Title: C4B63_4g427, C3H1-type domain-containing protein, Trypanosoma cruzi [C4B63_4g427-t42_1-p1]

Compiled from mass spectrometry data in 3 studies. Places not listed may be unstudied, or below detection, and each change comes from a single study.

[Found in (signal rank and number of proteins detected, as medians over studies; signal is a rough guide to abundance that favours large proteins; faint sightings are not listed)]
trypomastigotes [#1200 of 2300 (1 study)]

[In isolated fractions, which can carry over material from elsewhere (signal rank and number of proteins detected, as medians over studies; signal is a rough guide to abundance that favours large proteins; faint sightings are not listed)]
cultured cells, soluble fraction [#560 of 2000 (1 study)]

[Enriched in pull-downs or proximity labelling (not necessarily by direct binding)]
immunoprecipitates from Trypanosoma cruzi Dm28c epimastigote lysates; anti-eIF4E4 IP vs control IgG IP, nutritional stress: 2.2x (n=2)
tag pull-downs from Trypanosoma cruzi Dm28c epimastigotes expressing GFP-tagged proteins; eIF4E3-GFP pull-down vs GFP alone, nutritional stress: 4.3x (n=3)